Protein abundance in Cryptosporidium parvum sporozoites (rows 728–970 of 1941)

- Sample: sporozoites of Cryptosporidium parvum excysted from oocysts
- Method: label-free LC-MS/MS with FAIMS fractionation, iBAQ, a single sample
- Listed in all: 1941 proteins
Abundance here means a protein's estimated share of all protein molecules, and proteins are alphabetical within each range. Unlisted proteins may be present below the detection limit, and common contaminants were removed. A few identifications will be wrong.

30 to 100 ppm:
gene	accession	name
cgd1_1250	Q5CSU8	Predicted secreted protein, signal peptide
cgd1_1310	Q5CSU2	Cleavage stimulation factor subunit 2 that has a CSF1 like RRM domain
cgd1_1380	Q5CST7	Palmitoyltransferase
cgd1_1500	Q5CSS7	Uncharacterized protein
cgd1_2220	Q5CSL1	Apicomplexan specific protein
cgd1_2710	Q5CSH3	RNA polymerase II B3 subunit
cgd1_3200	Q5CSD1	Uncharacterized protein
cgd1_3210	Q5CSD0	Uncharacterized protein
cgd1_3650	Q5CS90	Secreted protein
cgd1_3730	Q5CS83	Glutamine--fructose-6-phosphate transaminase (isomerizing)
cgd2_1090	Q5CTY2	O-acyl
cgd2_1120	Q5CTY0	Putative molybdopterin synthase sulphurylase
cgd2_1390	Q5CTV7	Uncharacterized protein
cgd2_1450	Q5CTV1	Major facilitator superfamily protein, putative, 12 transmembrane domain
cgd2_1740	Q5CTS6	RSC8 ortholog with a swirm domain, ZZ finger and Myb
cgd2_2010	Q5CTR1	EF-hand domain-containing protein
cgd2_2340	Q5CTN1	R1 like alpha-glucan water dikinase
cgd2_2560	Q5CTL1	Uncharacterized protein
cgd2_2890	Q5CTI3	Putative biotin-(Acetyl-CoA carboxylase) ligase
cgd2_3010	Q5CTH4	Vesicle-fusing ATPase
cgd2_3030	Q5CTH2	Uncharacterized protein
cgd2_3960	Q5CT91	V-type proton ATPase subunit H
cgd2_850	Q5CU01	Uncharacterized protein
cgd3_1350	Q5CUV4	UB domain containing protein
cgd3_1700	Q5CUS2	Uncharacterized protein
cgd3_1900	Q5CUQ3	Protein with 2 transmembrane domains near N-terminus, possible ArgA, N-acetylglutamate synthase and related acetyltransferase, camello or GNAT
cgd3_200	Q5CPG0	Zfwd1 protein, CCCH like RNA binding domain fused to WD repeats
cgd3_2540	Q5CUJ9	Histone H3
cgd3_2690	Q5CUI5	DNAj domain, possible transmembrane domain
cgd3_280	Q5CPF4	mRNA translation inhibitor SKI2 SFII helicase, DEXDc+HELICc
cgd3_2830	Q5CUH3	Uncharacterized protein
cgd3_4040	Q5CU66	Uncharacterized protein
cgd3_4090	Q5CU61	E3 ubiquitin-protein ligase
cgd3_4160	Q5CU55	CCHC-type domain-containing protein
cgd3_530	Q5CV26	Uncharacterized protein
cgd3_910	Q5CUZ2	Uncharacterized protein
cgd4_1590	Q5CR97	Chromodomain-helicase-DNA-bindingmultidomain chromatin protein with the following architecture: chromo-bromo-chromo-SNF2 ATpase
cgd4_230	Q5CQL6	Uncharacterized protein
cgd4_2340	Q5CR30	Uncharacterized protein
cgd4_2390	Q5CR25	Vacuolar protein sorting-associated protein 35
cgd4_2510	Q5CR13	Uncharacterized protein
cgd4_2520	Q5CR12	Uncharacterized protein
cgd4_2720	Q5CQZ5	P-type ATpase involved in cation transport
cgd4_3370	Q5CQT8	Uncharacterized protein
cgd4_490	Q5CQJ3	Uncharacterized protein
cgd4_500	Q5CQJ2	Oocyst wall protein 7
cgd4_820	Q5CQG4	Cleavage stimulation factor 50 kDa subunit
cgd5_1020	Q5CRY3	Apicomplexan conserved protein with 9 transmembrane domain
cgd5_1030	Q5CRY2	Apicomplexan conserved protein
cgd5_1150	Q5CRX1	Trans
cgd5_1530	Q5CRT6	Uncharacterized protein
cgd5_2030	Q5CRP2	Thioredoxin, putative
cgd5_2110	Q5CRN6	Protein with conserved N-terminal localized cysteine-rich domain predicted archaeo-eukaryotic ribosomal protein
cgd5_2460	Q5CRK3	RNA binding RGG repeats plus RRM domain containing protein
cgd5_2720	Q5CRH8	Large protein containing a signal peptide
cgd5_2900	Q5CRG0	Protein phosphatase
cgd5_3890	Q5CQ73	Possible apicomplexan specific, low complexity protein
cgd6_1050	Q5CXH7	Iron-sulfur cluster assembly protein
cgd6_1170	Q5CXG5	Uncharacterized protein
cgd6_140	Q5CPJ5	Possible Na+/H+ and K+/H+ antiporter with 12 transmembrane domains, duplicated adjacent protein
cgd6_150	Q5CPJ4	Synaptobrevin
cgd6_2280	Q5CX69	Uncharacterized protein
cgd6_2440	Q5CX55	Uncharacterized protein
cgd6_2480	Q5CX51	CCR4-NOT transcription complex, subunit 2
cgd6_2580	Q5CX43	Uncharacterized protein
cgd6_3580	Q5CWV4	Derlin
cgd6_410	Q5CXN0	Sgn1p-like RRM domain containing protein
cgd6_4330	Q5CWN9	Phosphoglycerate mutase family
cgd6_4440	Q5CWM9	Uncharacterized protein
cgd6_4540	Q5CWL9	Palmitoyltransferase
cgd6_4550	Q5CWL8	Ubiquitin carboxyl-terminal hydrolase
cgd6_4610	A3FPX1	mRNA export protein, putative
cgd6_5030	Q5CWH7	CS domain-containing protein
cgd6_5070	Q5CWH4	Dolichyl-diphosphooligosaccharide--protein glycosyltransferase subunit 1
cgd6_5400	Q5CWE6	Protein with signal peptide plus thr stretch, cys rich, possible mucin
cgd6_5410	Q5CWE5	Signal peptide plus thr stretch, charged repeats, likely mucin
cgd6_760	Q5CXK3	Rhomboid-like protease
cgd6_870	Q5CXJ3	Putative apicomplexan conserved protein
cgd7_1840	Q5CYL9	Calcium/calmodulin-dependent protein kinase with a kinase domain and 4 calmodulin like EF hands
cgd7_2060	Q5CYJ7	Vacuolar protein sorting-associated protein 29
cgd7_2070	Q5CYJ6	Large membrane associated channel
cgd7_2170	Q5CYI9	Hypothetical membrane protein
cgd7_2940	Q5CYB9	Coatomer subunit delta
cgd7_3010	Q5CYB2	Cysteine-rich protein
cgd7_3270	Q5CY89	Importin/karyopherin (Arm repeats)
cgd7_3390	Q5CY77	Secreted alpha beta hydrolyse, signal peptide, secreted patatin like esterase (Ralstonia best hits)
cgd7_3500	Q5CY66	Uncharacterized protein
cgd7_3800	Q5CY38	Uncharacterized protein
cgd7_3820	Q5CY36	Uncharacterized protein
cgd7_3830	Q5CY35	Secreted protein
cgd7_3870	Q5CY31	Uncharacterized protein
cgd7_4260	Q5CY00	Uncharacterized protein
cgd7_490	Q5CYZ1	Uncharacterized protein
cgd7_5280	Q5CXQ9	FACT complex subunit SSRP1
cgd7_580	Q5CYY2	Uncharacterized protein
cgd7_880	Q5CYV4	Eukaryotic translation initiation factor 2A
cgd7_950	Q5CYU7	Putative Sec61 signal peptide plus 9 transmembrane domain-containing protein
cgd8_1520	Q5CW60	Coiled coil protein
cgd8_1680	Q5CW45	Uncharacterized protein
cgd8_1810	Q5CW32	SURF6 domain-containing protein
cgd8_2780	Q5CVU1	ER membrane protein complex subunit 3
cgd8_3220	Q5CVQ1	HTH La-type RNA-binding domain-containing protein
cgd8_3720	Q5CVK5	D441/Mpe1p like protein with a zinc knuckle (C2HC) and PhD Zn finger domain
cgd8_4010	Q5CVH7	Histidine--tRNA ligase, cytoplasmic
cgd8_4220	Q5CVF7	HMG box domain-containing protein
cgd8_480	Q5CPX0	Histone deactylase of possible bacterial origin with ankyrin repeats at the N-terminus
cgd8_5000	Q5CV87	Uncharacterized protein
cgd8_5020	Q5CV85	Starch binding domain containing protein, possible plant origin
cgd8_600	Q5CPW0	Secrted alpha/beta hydrolase superfamiy protein
CPATCC_0000620	A3FQQ1	Ubiquitin-conjugating enzyme E2
CPATCC_0000900	A3FPY1	Coatomer protein complex subunit alpha
CPATCC_0002530	Q5CVX6	Transcription initiation factor IIF/ Rap30 like winged HTH
CPATCC_0002780	Q5CVV3	Uncharacterized protein
CPATCC_0002940	Q5CVT8	Phosphoribulokinase/uridine kinase/Uracil phosphoribosyltransferase
CPATCC_0005610	Q5CV60	Signal peptide containing protein
CPATCC_0005920	CPATCC_0005920-RA-p1	Dynamitin
CPATCC_0007690	Q5CYL2	Coatomer gamma subunit/ adaptor appendage/Ig-like subdomain containng protein
CPATCC_0007750	Q5CYK6	NPL4 Nuclear pore localisation protein Npl4 /Ubiquitin-like domain containing protein
CPATCC_0007840	Q5CYJ8	Activator of Hsp90 ATPase
CPATCC_0008310	A3FPP0	Skp1 family protein
CPATCC_0008760	Q5CYB8	Cytidyltransferase-like domain containing protein
CPATCC_0009120	Q5CY85	Ubiquitin-related modifier 1
CPATCC_0009160	Q5CY81	Eukaryotic DNA topoisomerase I
CPATCC_0009810	A3FPQ3	Small nuclear ribonucleoprotein G
CPATCC_0011750	A3FQR5	Coatomer beta subunit
CPATCC_0011820	CPATCC_0011820-RA-p1	Uncharacterized protein
CPATCC_0012010	Q5CXL6	Alanyl-tRNA synthetase
CPATCC_0012070	A3FPS3	Casein kinase II
CPATCC_0012150	A3FPS5	Ribonucleotide reductase small subunit
CPATCC_0012630	Q5CXG7	Uncharacterized protein
CPATCC_0013150	A3FPT5	Signal recognition particle receptor beta subunit
CPATCC_0015350	Q5CWU0	Alpha amylase
CPATCC_0016070	CPATCC_0016070-RA-p1	Uncharacterized protein with Tim10/DDP family zinc finger
CPATCC_0016480	Q5CWJ2	Pre-mRNA-splicing factor 19 with U box domain
CPATCC_0017830	CPATCC_0017830-RA-p1	Nucleosome assembly protein (NAP)
CPATCC_0018050	Q5CQF6	Histidine phosphatase superfamily clade-2
CPATCC_0018210	CPATCC_0018210-RA-p1	Uncharacterized protein
CPATCC_0018470	A3FQP0	RCC1/WD40/YVTN/Zinc finger,RanBP2-type containing protein
CPATCC_0018590	Q5CQA5	V-type proton ATPase subunit a
CPATCC_0019430	A3FQL7	Small nuclear ribonucleoprotein
CPATCC_0020060	A3FQL2	Glycerophosphodiester phosphodiesterase-like protein
CPATCC_0020690	Q5CR55	Centromeric histone h3-like protein
CPATCC_0022400	CPATCC_0022400-RA-p1	Methionyl/Valyl/Leucyl/Isoleucyl-tRNA synthetase
CPATCC_0022620	Q5CS01	Serine/threonine-protein kinase with EF hand
CPATCC_0023170	CPATCC_0023170-RA-p1	Uncharacterized protein
CPATCC_0023290	Q5CRT9	Uncharacterized protein
CPATCC_0023340	Q5CRT4	Roadblock/LAMTOR2 domain-containing protein
CPATCC_0024100	Q5CRL8	Sin3 like paired amphipathic helix containing protein
CPATCC_0026010	CPATCC_0026010-RA-p1	RRM domain containing protein
CPATCC_0026680	CPATCC_0026680-RA-p1	Uncharacterized protein
CPATCC_0026860	A3FQA5	Deoxyhypusine synthase
CPATCC_0027430	Q5CTE2	unspecified product
CPATCC_0027820	A3FQ92	DNA-directed RNA polymerase II
CPATCC_0028850	A3FQ79	Mitogen-activated protein kinase
CPATCC_0030180	A3FQ54	Nucleoprotein TPR
CPATCC_0030890	A3FQR8	Casein kinase I
CPATCC_0031180	Q5CV46	Myristoyl-CoA:protein N-myristoyltransferase
CPATCC_0031320	Q5CV34	mRNA triphosphatase Cet1-like protein
CPATCC_0032150	Q5CUW8	Prefoldin subunit
CPATCC_0032910	A3FQ24	unspecified product
CPATCC_0034210	Q5CUE4	Replication factor RFC3 AAA+ ATpase
CPATCC_0034670	Q5CU99	BolA protein
CPATCC_0034770	Q5CU91	Small protein with possible EF hand domains, calmodulin like
CPATCC_0035340	Q5CU40	RNA polymerase Rpb4
CPATCC_0036850	A3FQE6	Actin family
CPATCC_0037400	A3FQD6	RING-type E3 ubiquitin transferase
CPATCC_0038180	Q5CSV6	Ubiquitin carboxyl-terminal hydrolase
CPATCC_0039010	Q5CT18	Uncharacterized protein
LSM1	Q5CQ90	U6 snRNA-associated Sm-like protein LSm1

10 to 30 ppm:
gene	accession	name
cgd1_1060	Q5CSW6	Uncharacterized protein
cgd1_1230	Q5CSV0	Predicted secreted protein, signal peptide
cgd1_130	Q5CT42	Signal peptide, predicted secreted protein with a cysteine cluster at the C-terminus
cgd1_1530	Q5CSS4	Rpn5 like 26S proteasomal regulatory subunit 12, PINT domain containing protein
cgd1_1540	Q5CSS3	Dynein intermediate chain
cgd1_1550	Q5CSS2	Non-canonical E2 ubiquitin-conjugating enzyme C-terminal domain-containing protein
cgd1_1930	Q5CSN6	WD40 repeat protein, predicted histone deacetylase subunit
cgd1_2730	Q5CSH1	Ro ribonucleoprotein-binding protein 1, RNA binding protein with 3x RRM domains
cgd1_750	Q5CSZ3	Dynein
cgd2_1500	Q5CTU7	Possible translation initiation factor with possible PINT domain
cgd2_1650	Q5CTT4	Dolichyl-diphosphooligosaccharide--protein glycosyltransferase 48 kDa subunit
cgd2_1840	Q5CTS0	Signal pe
cgd2_2810	Q5CTI8	Pre-mRNA-splicing factor SYF2
cgd2_410	Q5CPL3	Signal peptide, serine stretches, possible low mw mucin glycoprotein, locus of 6 genes
cgd2_4370	Q5CT55	Signal pe
cgd3_1870	Q5CUQ6	DNA-directed RNA polymerase 2 subunit
cgd3_2800	Q5CUH6	zf-C2H2_jaz domain-containing protein
cgd3_3310	Q5CUD2	Uncharacterized protein with several coiled coil regions
cgd3_3830	Q5CU84	PUB domain-containing protein
cgd3_4020	Q5CU68	eIF-3 p25/subunit 11
cgd3_4150	A3FQ51	Cutinase negative acting protein, putative
cgd3_560	Q5CV23	Protein kinase domain-containing protein
cgd4_1200	Q5CQD1	Ubiquitin fusion degradation protein (UFD1) double Psi beta barrel fold
cgd4_2010	Q5CR57	CDC73_C domain-containing protein
cgd4_210	Q5CQL8	E2 ubiquitin-conjugating enzyme
cgd4_3480	Q5CQS8	Uncharacterized protein
cgd4_3650	Q5CQR1	Uncharacterized protein
cgd4_850	Q5CQG1	Large protein with signal peptide
cgd5_3210	Q5CRD7	Uncharacterized protein
cgd5_930	A3FQH6	Prefo
cgd6_1770	Q5CXB1	Protein with C2H2 Zn finger, ASR2B-like N-and C-terminus
cgd6_3450	Q5CWW5	EBNA1 binding protein 2 nucleolar protein p40
cgd6_3910	Q5CWS6	Pleckstrin homology (PH) domain containing protein
cgd6_4650	Q5CWL0	5kows transcription initiation protein SPT5
cgd6_5420	Q5CWE4	Uncharacterized protein
cgd6_5430	Q5CWE3	Uncharacterized protein
cgd7_1420	Q5CYQ4	Coiled-coil domain-containing protein 86
cgd7_1810	Q5CYM2	ALG1 like beta-1,4 mannosyltransferase with possible signal peptide
cgd7_210	Q5CZ15	Peptidylprolyl isomerase
cgd7_3100	Q5CYA4	LsmAD domain-containing protein
cgd7_3720	Q5CY45	DNA-directed RNA polymerase subunit beta
cgd7_3810	Q5CY37	Uncharacterized protein
cgd7_4710	Q5CXW1	START domain-containing protein
cgd7_5080	Q5CXS9	Dolichyl-diphosphooligosaccharide--protein glycosyltransferase subunit 2
cgd8_1270	Q5CW85	Clathrin heavy chain
cgd8_1900	Q5CW25	Predicted transmembrane domain, transmembrane domain within N-terminus
cgd8_2410	Q5CVX7	Sey1p like P-loop GTpase of the RHD3 subfamily with a transmembrane domain near C-terminus
cgd8_3340	Q5CVP0	PWI domain containing protein that is typically seen in spliceosomal proteins
cgd8_40	Q5CQ11	Signal peptide, predicted secreted protein of cryptosprodidium-specific SKSR gene family
cgd8_4640	Q5CVC0	WD40 repeat
cgd8_540	Q5CPW4	CpTSP12 extracellular protein with 1 TSP1 domain
cgd8_60	Q5CQ09	Signal peptide, possible transmembrane domain near N
CPATCC_0000440	CPATCC_0000440-RA-p1	Uncharacterized protein
CPATCC_0003720	Q5CVM5	Thioredoxin-like protein
CPATCC_0005890	A3FPL7	Trmb type tRNA (guanine-N-7) methyltransferase
CPATCC_0008010	CPATCC_0008010-RA-p1	Kinesin-like protein
CPATCC_0012670	A3FPT0	DNAJ protein-like
CPATCC_0012860	Q5CXE5	Histone deacetylase
CPATCC_0012980	A3FPT4	Calcium load-activated calcium channel
CPATCC_0014470	CPATCC_0014470-RA-p1	Uncharacterized protein
CPATCC_0014660	CPATCC_0014660-RA-p1	Zinc-binding domain containing protein
CPATCC_0020400	Q5CR34	Anticodon-binding domain containing protein
CPATCC_0022500	Q5CS10	Yif1 family protein
CPATCC_0024820	Q5CRF3	Plus-3 domain containing protein
CPATCC_0024880	CPATCC_0024880-RA-p1	Carboxylic ester hydrolase
CPATCC_0025740	A3FQP2	Sec1-like protein
CPATCC_0026320	Q5CRA7	SAM-dependent methyltransferase RsmB/NOP2-type
CPATCC_0027480	Q5CTE7	Papain family cysteine protease
CPATCC_0028100	A3FQ86	Bromodomain containing protein
CPATCC_0028870	A3FQ78	RAB6 protein
CPATCC_0032410	Q5CUU4	Replication factor C like AAA+ Atpase
CPATCC_0039080	Q5CT25	Oxysterol-binding protein
CPATCC_0039110	Q5CT28	Ubiquitin carboxyl-terminal hydrolase/Ubiquitin family
CPATCC_0039550	Q5CPE3	Uncharacterized protein